**Euglena gracilis Z strain proteome after 72 hours of light versus dark-adapted cells**

Euglena gracilis cells that have been kept in the dark hold only proplastids. On illumination, these develop into working chloroplasts over about three days. Here, dark-adapted wild-type cells were compared after 72 hours of moderate light and at the moment of transfer to light.

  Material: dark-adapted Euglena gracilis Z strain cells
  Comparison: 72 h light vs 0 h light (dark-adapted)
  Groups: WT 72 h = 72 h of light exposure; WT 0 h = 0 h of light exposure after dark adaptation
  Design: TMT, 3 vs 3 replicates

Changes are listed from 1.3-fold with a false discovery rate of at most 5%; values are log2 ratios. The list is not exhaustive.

Of 705 proteins tested, 130 were higher and 42 lower in “WT 72 h” than in “WT 0 h”.

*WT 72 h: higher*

| gene or accession | protein name | matched species | log2 ratio |
| --- | --- | --- | --- |
| Lhca7 | Chloroplast light-harvesting complex I protein | Euglena gracilis | +3.5 |
| Lhcbm10 | Chloroplast light-harvesting complex II protein | Euglena gracilis | +3.4 |
| LHCPII | Light harvesting chlorophyll a /b binding protein of PSII | Euglena gracilis | +3.4 |
| A4QPH9 | Chloroplast light-harvesting complex II protein Lhcbm3 | Euglena gracilis | +3.2 |
| psaA | Photosystem I P700 chlorophyll a apoprotein A1 | Euglena gracilis | +3.2 |
| A4QPI2 | Chloroplast light-harvesting complex II protein Lhcbm5 | Euglena gracilis | +3.1 |
| Lhca11 | Chloroplast light-harvesting complex I protein | Euglena gracilis | +3.0 |
| atpA | ATP synthase subunit alpha, chloroplastic | Euglena gracilis | +3.0 |
| Lhca4 | Chloroplast light-harvesting complex I protein | Euglena gracilis | +2.9 |
| atpE | ATP synthase epsilon chain, chloroplastic | Euglena gracilis | +2.9 |
| atpF | ATP synthase subunit b, chloroplastic | Euglena gracilis | +2.8 |
| A4QPH7 | Chloroplast light-harvesting protein CP29 Lhcb4 | Euglena gracilis | +2.8 |
| Lhca9 | Chloroplast light-harvesting complex I protein | Euglena gracilis | +2.6 |
| Lhca5 | Chloroplast light-harvesting complex I protein | Euglena gracilis | +2.6 |
| RBCS | Ribulose bisphosphate carboxylase small subunit, chloroplastic | Euglena gracilis | +2.4 |
| psbB | Photosystem II CP47 reaction center protein | Euglena gracilis | +2.4 |
| PSBO | Oxygen-evolving enhancer protein 1, chloroplastic | Euglena gracilis | +2.4 |
| atpB | ATP synthase subunit beta, chloroplastic | Euglena gracilis | +2.3 |
| psbA | Photosystem II protein D1 | Euglena gracilis | +2.3 |
| petA | Cytochrome f, chloroplastic | Euglena gracilis | +2.2 |
| A4QPI3 | Chloroplast light-harvesting complex II protein Lhcbm6 | Euglena gracilis | +2.1 |
| petB | Cytochrome b6 | Euglena gracilis | +2.1 |
| A0A1B0UW92 | Ribulose-1,5-bisphosphate carboxylase/oxygenase activase | Euglena gracilis | +1.9 |
| EGYM00392_29184 | Uncharacterized protein | Eutreptiella gymnastica | +1.9 |
| apx | Ascorbate peroxidase | Euglena gracilis | +1.8 |
| CoI | Cytochrome c oxidase subunit 1 | Euglena gracilis | +1.8 |
| psbE | Cytochrome b559 subunit alpha | Euglena gracilis | +1.8 |
| A0A1L3A3V4 | Coproporphyrinogen oxidase | Euglena gracilis | +1.7 |
| EGYM00392_30162 | ATPase_AAA_core domain-containing protein | Eutreptiella gymnastica | +1.6 |
| A0A1L3A3U9 | Coproporphyrinogen oxidase | Euglena gracilis | +1.6 |
| FBP | Fructose-bisphosphatase | Euglena gracilis | +1.6 |
| A0A1L3A3C6 | Glutamate-1-semialdehyde 2,1-aminomutase | Euglena gracilis | +1.6 |
| EGYM00163_38233 | ATPase_AAA_core domain-containing protein | Eutreptiella gymnastica | +1.5 |
| EGYM00163_43721 | Uncharacterized protein | Eutreptiella gymnastica | +1.5 |
| psbW | PSII 6.1 kDa protein | Euglena gracilis | +1.5 |
| PGKP | Phosphoglycerate kinase | Euglena gracilis | +1.4 |
| chlI | Mg-protoporphyrin IX chelatase | Euglena gracilis | +1.4 |
| rpl2 | Large ribosomal subunit protein uL2c | Euglena gracilis | +1.4 |
| A0A1L3A3E1 | Glutamyl-tRNA reductase | Euglena gracilis | +1.3 |
| Q0IKM1 | Transketolase | Euglena gracilis | +1.3 |
| SBP | Fructose-bisphosphatase | Euglena gracilis | +1.3 |
| crtE | Geranylgeranyl pyrophosphate synthase | Euglena gracilis | +1.3 |
| A0A1L3A3G8 | Hydroxymethylbilane synthase | Euglena gracilis | +1.3 |
| prx2 | Peroxiredoxin | Euglena gracilis | +1.3 |
| rpl12 | 50S ribosomal protein L12, chloroplastic | Euglena gracilis | +1.3 |
| EGYM00163_12820 | Uncharacterized protein | Eutreptiella gymnastica | +1.2 |
| rps4 | 30S ribosomal protein S4, chloroplastic | Euglena gracilis | +1.2 |
| rpl14 | Large ribosomal subunit protein uL14c | Euglena gracilis | +1.2 |
| EGYM00163_35698 | Magnesium chelatase | Eutreptiella gymnastica | +1.2 |
| EGYM00392_15507 | Magnesium-protoporphyrin IX monomethyl ester (oxidative) cyclase | Eutreptiella gymnastica | +1.2 |
| rps9 | 30S ribosomal protein S9, chloroplastic | Euglena gracilis | +1.2 |
| A0A1L3A3S0 | Coproporphyrinogen oxidase | Euglena gracilis | +1.2 |
| rpl20 | 50S ribosomal protein L20, chloroplastic | Euglena gracilis | +1.2 |
| EGYM00163_36562 | AAA domain-containing protein | Eutreptiella gymnastica | +1.1 |
| EGYM00163_1012 | PPIase cyclophilin-type domain-containing protein | Eutreptiella gymnastica | +1.1 |
| P36177 | Translation initiation factor IF-3, chloroplastic | Euglena gracilis | +1.1 |
| PRK | Phosphopentokinase | Euglena gracilis | +1.1 |
| rpl22 | Large ribosomal subunit protein uL22c | Euglena gracilis | +1.1 |
| EGYM00163_28642 | Importin N-terminal domain-containing protein | Eutreptiella gymnastica | +1.1 |
| ALAS | 5-aminolevulinate synthase | Euglena gracilis | +1.1 |
| EGYM00392_19655 | Coatomer subunit alpha | Eutreptiella gymnastica | +1.0 |
| rps19 | 30S ribosomal protein S19, chloroplastic | Euglena gracilis | +1.0 |
| EGYM00163_39682 | Phosphoenolpyruvate carboxykinase (GTP) | Eutreptiella gymnastica | +1.0 |
| A0A0S3IUP6 | Glyceraldehyde-3-phosphate dehydrogenase | Euglena gracilis | +1.0 |
| tufA | Elongation factor Tu, chloroplastic | Euglena gracilis | +1.0 |
| EGYM00392_41771 | TPT domain-containing protein | Eutreptiella gymnastica | +1.0 |
| E6Y2N7 | ADP,ATP carrier protein | Euglena gracilis | +1.0 |
| EGYM00163_30801 | ANK_REP_REGION domain-containing protein | Eutreptiella gymnastica | +1.0 |
| rnr | Adenosylcobalamin-dependent ribonucleoside-triphosphate reductase | Euglena gracilis | +0.9 |
| A0A1L3A2Y0 | Glutamyl-tRNA synthetase | Euglena gracilis | +0.9 |
| EGYM00392_39743 | WD_REPEATS_REGION domain-containing protein | Eutreptiella gymnastica | +0.9 |
| EGYM00163_23393 | Formylglycinamide ribonucleotide amidotransferase | Eutreptiella gymnastica | +0.9 |
| alp | Fructose-bisphosphate aldolase | Euglena gracilis | +0.8 |
| EGYM00392_231 | Asparagine synthase (glutamine-hydrolyzing) | Eutreptiella gymnastica | +0.8 |
| crtQ | 9,9'-di-cis-zeta-carotene desaturase | Euglena gracilis | +0.8 |
| EGYM00163_19665 | Uncharacterized protein | Eutreptiella gymnastica | +0.8 |
| A0A1L3A3P7 | Protoporphyrinogen oxidase | Euglena gracilis | +0.8 |
| rps7 | 30S ribosomal protein S7, chloroplastic | Euglena gracilis | +0.8 |
| EGYM00163_23753 | Clathrin heavy chain | Eutreptiella gymnastica | +0.8 |
| EGYM00163_45865 | Uncharacterized protein | Eutreptiella gymnastica | +0.7 |
| crtB | Phytoene synthase | Euglena gracilis | +0.7 |
| EGYM00163_43693 | Uncharacterized protein | Eutreptiella gymnastica | +0.7 |
| EGYM00392_5256 | Protochlorophyllide reductase | Eutreptiella gymnastica | +0.7 |
| EGYM00392_22976 | Uncharacterized protein | Eutreptiella gymnastica | +0.7 |
| EGYM00392_16402 | Uncharacterized protein | Eutreptiella gymnastica | +0.7 |
| A0A1L3A403 | Uroporphyrinogen decarboxylase | Euglena gracilis | +0.7 |
| A0A1L3A426 | Plastid uroporphyrinogen decarboxylase isoform 3 | Euglena gracilis | +0.7 |
| EGYM00163_31018 | AP-2 complex subunit alpha | Eutreptiella gymnastica | +0.7 |
| EGYM00392_10476 | CCT-eta | Eutreptiella gymnastica | +0.6 |
| A0A1L3A3Y5 | Plastid uroporphyrinogen decarboxylase isoform 1 | Euglena gracilis | +0.6 |
| EGYM00163_25490 | H(+)-exporting diphosphatase | Eutreptiella gymnastica | +0.6 |
| A0A1L3A3J9 | Delta-aminolevulinic acid dehydratase | Euglena gracilis | +0.6 |
| EGYM00163_36102 | Uncharacterized protein | Eutreptiella gymnastica | +0.6 |
| EGYM00392_35084 | Guanine nucleotide-binding protein subunit beta-like protein | Eutreptiella gymnastica | +0.6 |
| EGYM00163_18766 | Carn_acyltransf domain-containing protein | Eutreptiella gymnastica | +0.6 |
| EGYM00163_30723 | CoA_binding domain-containing protein | Eutreptiella gymnastica | +0.6 |
| EGYM00163_20569 | Uncharacterized protein | Eutreptiella gymnastica | +0.6 |
| EGYM00163_35682 | Uncharacterized protein | Eutreptiella gymnastica | +0.6 |
| EGYM00163_20378 | Isoleucyl-tRNA synthetase | Eutreptiella gymnastica | +0.6 |
| EGYM00163_47403 | Clp R domain-containing protein | Eutreptiella gymnastica | +0.6 |
| A0A1L3A3K8 | Delta-aminolevulinic acid dehydratase | Euglena gracilis | +0.6 |
| egldpl | Laminaridextrin phosphorylase-like protein | Euglena gracilis | +0.6 |
| EGYM00392_15902 | MPN domain-containing protein | Eutreptiella gymnastica | +0.6 |
| EGYM00392_19542 | Protein-synthesizing GTPase | Eutreptiella gymnastica | +0.5 |
| EGYM00392_14727 | TPR_REGION domain-containing protein | Eutreptiella gymnastica | +0.5 |
| EGYM00392_29706 | Uncharacterized protein | Eutreptiella gymnastica | +0.5 |
| EGYM00163_23896 | Uncharacterized protein | Eutreptiella gymnastica | +0.5 |
| EGYM00163_38791 | Uncharacterized protein | Eutreptiella gymnastica | +0.5 |
| EGYM00163_39035 | Glutamine amidotransferase type-2 domain-containing protein | Eutreptiella gymnastica | +0.5 |
| EGYM00163_43657 | Pyruvate carboxyltransferase domain-containing protein | Eutreptiella gymnastica | +0.5 |
| EGYM00392_10424 | V-type proton ATPase subunit C | Eutreptiella gymnastica | +0.5 |
| TER | Trans-2-enoyl-CoA reductase | Euglena gracilis | +0.5 |
| EGYM00163_33705 | Acetyl-CoA carboxylase | Eutreptiella gymnastica | +0.5 |
| EGYM00163_29669 | Threonyl-tRNA synthetase | Eutreptiella gymnastica | +0.5 |
| EGYM00163_30925 | Uncharacterized protein | Eutreptiella gymnastica | +0.5 |
| GPRLE1 | G-protein-coupled-receptor | Euglena gracilis | +0.5 |
| EGYM00163_41767 | Aspartyl-tRNA synthetase | Eutreptiella gymnastica | +0.5 |
| EGYM00392_12785 | Uncharacterized protein | Eutreptiella gymnastica | +0.5 |
| EGYM00163_26845 | Plug_translocon domain-containing protein | Eutreptiella gymnastica | +0.5 |
| EF2 | Elongation factor 2 | Euglena gracilis | +0.5 |
| EGYM00163_27093 | Uncharacterized protein | Eutreptiella gymnastica | +0.5 |
| EGYM00392_313 | CTP synthase | Eutreptiella gymnastica | +0.5 |
| PNO | Pyruvate dehydrogenase [NADP(+)], mitochondrial | Euglena gracilis | +0.5 |
| EGYM00163_17797 | Aminomethyltransferase | Eutreptiella gymnastica | +0.4 |
| EGYM00392_7899 | Fructose-bisphosphate aldolase | Eutreptiella gymnastica | +0.4 |
| CYP97H1 | Carotene hydroxylase | Euglena gracilis | +0.4 |
| EGYM00392_917 | Glucose-6-phosphate 1-dehydrogenase | Eutreptiella gymnastica | +0.4 |
| EGYM00163_29734 | Uncharacterized protein | Eutreptiella gymnastica | +0.4 |
| EGYM00392_17478 | Uncharacterized protein | Eutreptiella gymnastica | +0.4 |
| ntr3 | Thioredoxin reductase | Euglena gracilis | +0.4 |

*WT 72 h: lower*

| id | name | matched species | log2 ratio |
| --- | --- | --- | --- |
| EGYM00163_36960 | Uncharacterized protein | Eutreptiella gymnastica | -2.4 |
| EGYM00392_34676 | Uncharacterized protein | Eutreptiella gymnastica | -1.4 |
| EGYM00163_31264 | Uncharacterized protein | Eutreptiella gymnastica | -1.1 |
| EGYM00392_29972 | 4Fe-4S ferredoxin-type domain-containing protein | Eutreptiella gymnastica | -0.8 |
| EGYM00392_31050 | Uncharacterized protein | Eutreptiella gymnastica | -0.8 |
| EGYM00163_22308 | Uncharacterized protein | Eutreptiella gymnastica | -0.7 |
| B5THA2 | Calmodulin 2 | Euglena gracilis | -0.7 |
| EGYM00392_28878 | Uncharacterized protein | Eutreptiella gymnastica | -0.6 |
| EGYM00163_30900 | Uncharacterized protein | Eutreptiella gymnastica | -0.6 |
| EGYM00392_36415 | Tr-type G domain-containing protein | Eutreptiella gymnastica | -0.6 |
| EGYM00163_5428 | Uncharacterized protein | Eutreptiella gymnastica | -0.6 |
| S5CH27 | cAMP-dependent protein kinase dimerization/docking domain | Euglena gracilis | -0.6 |
| EGYM00163_36627 | Uncharacterized protein | Eutreptiella gymnastica | -0.6 |
| EGYM00392_36873 | Fumarate hydratase | Eutreptiella gymnastica | -0.6 |
| EGYM00392_27433 | Tr-type G domain-containing protein | Eutreptiella gymnastica | -0.5 |
| EGYM00163_50789 | Uncharacterized protein | Eutreptiella gymnastica | -0.5 |
| EGYM00392_7969 | Peptidylprolyl isomerase | Eutreptiella gymnastica | -0.5 |
| EGYM00392_7733 | Uncharacterized protein | Eutreptiella gymnastica | -0.5 |
| EGYM00163_19511 | Prefoldin subunit 3 | Eutreptiella gymnastica | -0.5 |
| EGYM00163_50240 | AIR synthase | Eutreptiella gymnastica | -0.5 |
| EGYM00163_18251 | Uncharacterized protein | Eutreptiella gymnastica | -0.5 |
| EGYM00163_5418 | Uncharacterized protein | Eutreptiella gymnastica | -0.5 |
| Q6KCM0 | Dihydrolipoyllysine-residue acetyltransferase | Euglena gracilis | -0.5 |
| EGYM00392_26418 | Uncharacterized protein | Eutreptiella gymnastica | -0.5 |
| P00076 | Cytochrome c | Euglena gracilis | -0.4 |
| EGYM00163_15742 | Eukaryotic translation initiation factor 3 subunit I | Eutreptiella gymnastica | -0.4 |
| EGYM00392_23419 | Uncharacterized protein | Eutreptiella gymnastica | -0.4 |
| C0LMQ2 | Calmodulin 5 | Euglena gracilis | -0.4 |
| EGYM00163_50331 | Uncharacterized protein | Eutreptiella gymnastica | -0.4 |
| EGYM00392_5090 | 2Fe-2S ferredoxin-type domain-containing protein | Eutreptiella gymnastica | -0.4 |
| EGYM00163_44379 | AAA domain-containing protein | Eutreptiella gymnastica | -0.4 |
| EGYM00392_46367 | Uncharacterized protein | Eutreptiella gymnastica | -0.4 |
| EGYM00163_40195 | PDZ domain-containing protein | Eutreptiella gymnastica | -0.4 |
| EGYM00163_34229 | Clathrin light chain | Eutreptiella gymnastica | -0.4 |
| EGYM00163_25506 | PPM-type phosphatase domain-containing protein | Eutreptiella gymnastica | -0.4 |
| EGYM00163_35128 | AAA domain-containing protein | Eutreptiella gymnastica | -0.4 |
| EGYM00163_26099 | Uncharacterized protein | Eutreptiella gymnastica | -0.4 |
| EGYM00163_21259 | Uncharacterized protein | Eutreptiella gymnastica | -0.4 |
| EGYM00163_29123 | Uncharacterized protein | Eutreptiella gymnastica | -0.4 |
| EGYM00392_11798 | HATPase_c domain-containing protein | Eutreptiella gymnastica | -0.4 |
| P20114 | Cytochrome c1, heme protein | Euglena gracilis | -0.4 |
| EGYM00163_3017 | Vacuolar protein sorting-associated protein 29 | Eutreptiella gymnastica | -0.4 |

Rises are dominated by the photosynthetic machinery: light-harvesting proteins of photosystems I and II, plastid-encoded core subunits such as psaA, psbA and cytochrome f, chloroplast ATP synthase, and the Rubisco small subunit. Enzymes of tetrapyrrole synthesis, such as coproporphyrinogen oxidase and hydroxymethylbilane synthase, also increase, consistent with chlorophyll being made. Decreases are mostly small, apart from one uncharacterized protein down 5.4-fold, and many of them are uncharacterized proteins.